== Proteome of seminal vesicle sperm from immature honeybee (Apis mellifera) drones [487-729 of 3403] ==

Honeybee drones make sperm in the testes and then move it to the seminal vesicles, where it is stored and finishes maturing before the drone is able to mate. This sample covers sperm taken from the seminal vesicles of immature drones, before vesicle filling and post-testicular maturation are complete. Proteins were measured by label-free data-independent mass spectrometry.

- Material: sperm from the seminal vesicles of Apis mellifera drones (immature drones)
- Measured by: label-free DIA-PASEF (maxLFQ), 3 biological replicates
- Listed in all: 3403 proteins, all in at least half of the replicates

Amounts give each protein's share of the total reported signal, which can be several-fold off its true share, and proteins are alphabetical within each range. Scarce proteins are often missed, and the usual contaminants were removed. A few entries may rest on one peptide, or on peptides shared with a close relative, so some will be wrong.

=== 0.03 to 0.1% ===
- 100359409 Cytochrome c oxidase subunit
- 100578943 Transmembrane protein 258
- 102654426 Large ribosomal subunit protein eL18
- 102656934 Stress-induced-phosphoprotein 1
- 107964329 Uncharacterized protein LOC107964329
- 408352 Elongation factor Ts, mitochondrial
- 408477 NADH dehydrogenase [ubiquinone] 1 beta subcomplex subunit 5, mitochondrial
- 408481 Chloride intracellular channel exc-4
- 408569 Mitochondrial import inner membrane translocase subunit TIM50
- 409004 Ras-related protein Rab6 isoform X2
- 409058 L-serine deaminase
- 409196 alanine transaminase
- 409207 Synaptic vesicle membrane protein VAT-1 homolog-like isoform X1
- 409485 aconitate hydratase
- 409637 60S ribosomal protein L23a
- 409978 Proteasome subunit beta
- 410072 26S proteasome non-ATPase regulatory subunit 14
- 410371 Calcium-transporting ATPase
- 410849 Protein sly1 homolog
- 413167 Melanotransferrin
- 413296 Small ribosomal subunit protein eS1
- 413601 Adenine phosphoribosyltransferase
- 551467 Syntaxin-18
- 551660 NADH dehydrogenase [ubiquinone] 1 beta subcomplex subunit 8, mitochondrial
- 551684 Ferritin
- 552105 Adrenodoxin-like protein, mitochondrial
- 552166 AFG3-like protein 2
- 552211 Protein THEM6
- 552517 60S ribosomal protein L13
- 552564 40S ribosomal protein S7
- 552632 Large ribosomal subunit protein eL22
- 552712 6-phosphogluconate dehydrogenase, decarboxylating
- 724507 RIB43A-like with coiled-coils protein 1
- 724531 Small ribosomal subunit protein eS28
- 725253 MICOS complex subunit MIC13
- 725647 40S ribosomal protein S6
- 725884 Large ribosomal subunit protein P2
- 725957 Krueppel homolog 2
- 726030 Transmembrane protein 214-A
- 726151 Large ribosomal subunit protein mL49
- 726777 Cytochrome b-c1 complex subunit 10
- 727010 Circadian clock-controlled protein
- A0A7M7G9U8 alpha-glucosidase
- A0A7M7GLB4 Tektin
- A0A7M7GQI6 GTP-binding protein SAR1
- A0A7M7GRS3 NADH-cytochrome b5 reductase
- A0A7M7GRU7 cysteine desulfurase
- A0A7M7GVB4 Neuroglian isoform X2
- A0A7M7GY86 Tetraspanin
- A0A7M7GYD0 Proteasome subunit alpha type
- A0A7M7H0I9 SSD domain-containing protein
- A0A7M7H509 ER membrane protein complex subunit 2
- A0A7M7L5J1 Uncharacterized protein LOC412543 isoform X4
- A0A7M7R7K5 60S acidic ribosomal protein P0
- A0A7M7R8W5 Glutaredoxin domain-containing protein
- A0A7M7RBU2 CHK kinase-like domain-containing protein
- Cdc37 Hsp90 chaperone protein kinase-targeting subunit
- Hex110 Hexamerin 110
- Hex70c Hexamerin 70c
- LOC100576460 EF-hand calcium-binding domain-containing protein 1
- LOC102654746 Dynein regulatory complex subunit 5
- LOC102654919 26S proteasome non-ATPase regulatory subunit 5
- LOC102655092 Uncharacterized protein LOC102655092
- LOC113218630 Up-regulated during skeletal muscle growth protein 5-like
- LOC113219259 Uncharacterized protein LOC113219259
- LOC408367 NADH dehydrogenase [ubiquinone] flavoprotein 1, mitochondrial
- LOC408559 Retinal dehydrogenase 1
- LOC408936 RNA-binding protein squid isoform X2
- LOC408955 (S)-3-amino-2-methylpropionate transaminase
- LOC408961 Apolipophorins
- LOC409051 Microtubule-associated protein futsch isoform X5
- LOC409365 Lysosomal alpha-glucosidase
- LOC409465 Uncharacterized protein LOC409465
- LOC409961 Heterogeneous nuclear ribonucleoprotein 27C isoform X3
- LOC411083 Sodium/potassium-transporting ATPase subunit alpha
- LOC411700 Heat shock protein 83
- LOC411731 Endoplasmic reticulum metallopeptidase 1
- LOC412162 Armadillo repeat-containing protein gudu
- LOC412564 Protein unc-45 homolog B
- LOC412887 A disintegrin and metalloproteinase with thrombospondin motifs 12
- LOC413001 Extended synaptotagmin-1 isoform X1
- LOC413071 Diacylglycerol kinase
- LOC413097 Dynein heavy chain 12, axonemal
- LOC413112 Pyruvate kinase
- LOC413539 Insulin-degrading enzyme isoform X2
- LOC413676 Patched domain-containing protein 3 isoform X1
- LOC413958 Apoptosis-inducing factor 3 isoform X2
- LOC550734 Thioredoxin-like protein 1
- LOC551182 1-phosphatidylinositol 4-kinase
- LOC551272 Talin-1 isoform X2
- LOC551446 RNA-binding protein lark isoform X1
- LOC551530 U5 small nuclear ribonucleoprotein 200 kDa helicase
- LOC551763 Hypoxia up-regulated protein 1
- LOC552000 Enoyl-CoA delta isomerase 1, mitochondrial
- LOC552175 Mitochondrial-processing peptidase subunit alpha
- LOC552493 Estradiol 17-beta-dehydrogenase 8
- LOC552665 Quinone oxidoreductase-like protein 2-like
- LOC724385 Uncharacterized protein LOC724385 isoform X2
- LOC724517 La-related protein 1B isoform X1
- LOC724724 ATP-dependent 6-phosphofructokinase
- LOC724870 NADPH--cytochrome P450 reductase
- LOC725038 NPC intracellular cholesterol transporter 2 homolog a
- LOC725548 Protein FAM151B isoform X1
- LOC725782 Alpha-actinin, sarcomeric isoform X4
- LOC727118 Cytochrome P450 302a1, mitochondrial
- LOC727199 NADH dehydrogenase [ubiquinone] 1 alpha subcomplex subunit 12
- LOC727479 Zinc transporter 1 isoform X1
- LOC727561 Importin subunit alpha
- RpL32 Large ribosomal subunit protein eL32
- Trxr-1 Thioredoxin reductase 1 isoform 2
- Vha16 V-type proton ATPase proteolipid subunit

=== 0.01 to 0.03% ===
- 100576290 Dynein axonemal intermediate chain 4
- 100579019 Probable salivary secreted peptide
- 102655452 Protein bcn92
- 102655740 Mitochondrial import receptor subunit TOM40 homolog 1-like
- 408353 Proteasome subunit beta
- 408951 14-3-3 protein epsilon
- 409055 V-type proton ATPase subunit H isoform X1
- 409326 Small ribosomal subunit protein uS5
- 409340 UV excision repair protein RAD23
- 409397 Signal peptidase complex catalytic subunit SEC11
- 409544 RuvB-like helicase
- 409581 F-actin-capping protein subunit beta
- 409586 NADH dehydrogenase [ubiquinone] 1 beta subcomplex subunit 9
- 410188 Large ribosomal subunit protein uL2
- 410958 E1 ubiquitin-activating enzyme
- 411206 Proteasome subunit beta
- 411295 V-type proton ATPase subunit D 1
- 411533 Alpha-2-macroglobulin receptor-associated protein
- 412094 Protein catecholamines up
- 412221 Proliferation-associated protein 2G4
- 412815 Fatty acid synthase
- 413340 NADH dehydrogenase [ubiquinone] 1 alpha subcomplex subunit 10, mitochondrial
- 413354 Integrin-linked protein kinase homolog pat-4
- 413394 Vesicle-trafficking protein SEC22b-B
- 550886 Atlastin
- 551128 26S proteasome regulatory subunit 4
- 551505 ER membrane protein complex subunit 3
- 551837 long-chain-fatty-acid--CoA ligase
- 551956 Proteasome subunit alpha type
- 551969 Serine protease HTRA2, mitochondrial
- 552016 Mitochondrial 2-oxoglutarate/malate carrier protein
- 552234 Surfeit locus protein 4 homolog
- 552635 ferroxidase
- 552654 Proteasome subunit alpha type
- 552827 Small nuclear ribonucleoprotein G
- 552850 Catenin alpha isoform X4
- 724793 E2 ubiquitin-conjugating enzyme
- 725649 Synaptonemal complex protein 1
- 725705 Mitochondrial import inner membrane translocase subunit
- 726013 Small ribosomal subunit protein uS10
- 726088 Serine/threonine-protein phosphatase 2A 65 kDa regulatory subunit A alpha isoform isoform X1
- 726178 Hrp65 protein isoform X2
- 726221 Transmembrane protein 14C
- 726840 BET1 homolog
- 727599 NADH dehydrogenase [ubiquinone] iron-sulfur protein 4, mitochondrial
- A0A7M6UUB2 Tetraspanin
- A0A7M6UW73 glutamine synthetase
- A0A7M7GAQ2 RNA-binding protein Nova-1 isoform X1
- A0A7M7GLE9 Endoplasmic reticulum resident protein 44 isoform X2
- A0A7M7GNG9 Probable elongation factor 1-delta isoform X2
- A0A7M7GPS9 Dynein intermediate chain 2, ciliary
- A0A7M7GQI4 Guanine nucleotide-binding protein G(I)/G(S)/G(T) subunit beta-1
- A0A7M7GQR1 3-hydroxyisobutyryl-CoA hydrolase, mitochondrial
- A0A7M7GRI3 26S proteasome regulatory subunit 8
- A0A7M7GRR7 Small ribosomal subunit protein uS14
- A0A7M7GT49 Clathrin light chain
- A0A7M7GTY1 Hydroxyacid oxidase 1
- A0A7M7GWN7 Vacuolar protein sorting-associated protein 4B isoform X1
- A0A7M7GX13 Multidrug resistance protein homolog 49 isoform X1
- A0A7M7GY82 Myosin heavy chain, non-muscle isoform X1
- A0A7M7H073 Large ribosomal subunit protein uL16
- A0A7M7H3X2 Ras-related protein Ral-a isoform X2
- A0A7M7H4Y9 Growth hormone-inducible transmembrane protein
- A0A7M7H633 Uncharacterized protein LOC408589 isoform X2
- A0A7M7IGB4 small monomeric GTPase
- A0A7M7IJ20 Tyrosine--tRNA ligase
- A0A7M7INA3 Tumor protein D53 homolog isoform X1
- A0A7M7LIF8 4-coumarate--CoA ligase 1 isoform X1
- A0A7M7LLR8 Transmembrane protein 41B isoform X1
- A0A7M7LQ88 Lethal(2) giant larvae protein homolog 1 isoform X4
- A0A7M7MWB3 Innexin
- A0A7M7R9U3 Mitochondrial import inner membrane translocase subunit TIM44
- A0A7M7TES4 Long-chain-fatty-acid--CoA ligase
- A0A7M7TFR7 Protein crooked neck
- C3VMN1 glutathione transferase
- COI Cytochrome c oxidase subunit 1
- Gfat2 glutamine--fructose-6-phosphate transaminase (isomerizing)
- LOC100576096 Myosin heavy chain, non-muscle isoform X1
- LOC100577501 Nuclear pore membrane glycoprotein 210
- LOC100578243 Proteasome subunit alpha type
- LOC100578311 UMP-CMP kinase
- LOC100578479 DNA polymerase delta subunit 3
- LOC100578894 beta-aspartyl-peptidase
- LOC102654740 Tetratricopeptide repeat protein 25-like
- LOC102655503 Probable WRKY transcription factor protein 1
- LOC102655879 Kinesin-like protein KIF9
- LOC102655882 ES1 protein homolog, mitochondrial
- LOC102656183 Histidine triad nucleotide-binding protein 1
- LOC102656326 Stress response protein NST1
- LOC107965192 Coatomer subunit epsilon
- LOC113218530 Uncharacterized protein LOC113218530
- LOC113218865 Dynein heavy chain 1, axonemal-like
- LOC113219230 Protein canopy homolog 3
- LOC406097 Integrin beta
- LOC408427 Piezo-type mechanosensitive ion channel component isoform X1
- LOC408526 60S ribosomal protein L4
- LOC409060 Golgin subfamily A member 6-like protein 22
- LOC409212 Cadherin-87A
- LOC409368 interferon-related developmental regulator 1-like
- LOC409414 Kinectin isoform X1
- LOC409655 Uncharacterized protein LOC409655 isoform X26
- LOC409699 26S proteasome non-ATPase regulatory subunit 1-like
- LOC409821 Twitchin isoform X10
- LOC410045 Serine/threonine-protein phosphatase 4 regulatory subunit 4 isoform X3
- LOC410323 Dynein heavy chain 7, axonemal isoform X3
- LOC411602 Dynein heavy chain 6, axonemal isoform X1
- LOC412602 Polyadenylate-binding protein
- LOC412838 Alpha-mannosidase
- LOC413332 Spectrin beta chain, non-erythrocytic 5 isoform X2
- LOC413669 Protein lap4 isoform X2
- LOC413868 Large ribosomal subunit protein uL1
- LOC413987 Polypeptide N-acetylgalactosaminyltransferase
- LOC503505 Icarapin variant 2
- LOC551072 carbonyl reductase (NADPH)
- LOC551353 Translocon-associated protein subunit alpha
- LOC551664 Palmitoyl-protein thioesterase 1
- LOC551866 NADH dehydrogenase [ubiquinone] 1 alpha subcomplex subunit 9, mitochondrial
- LOC551913 Protein CREG1
- LOC552039 Uncharacterized protein LOC552039
- LOC552532 leucine--tRNA ligase
- LOC552572 Eukaryotic translation initiation factor 5A
- LOC552583 Guanosine-3',5'-bis(diphosphate) 3'-pyrophosphohydrolase MESH1
- LOC552677 Protein polybromo-1 isoform X2
- LOC724515 Centromere-associated protein E
- LOC724548 Integrin alpha-PS2 isoform X1
- LOC725169 Succinate--CoA ligase
- LOC725187 Fatty acyl-CoA reductase
- LOC726115 D-2-hydroxyglutarate dehydrogenase, mitochondrial
- LOC726218 acetyl-CoA C-acetyltransferase
- LOC726295 40S ribosomal protein S27
- LOC727001 Solute carrier family 35 member C2 isoform X3
- LOC727271 Fatty-acid amide hydrolase 2-A isoform X1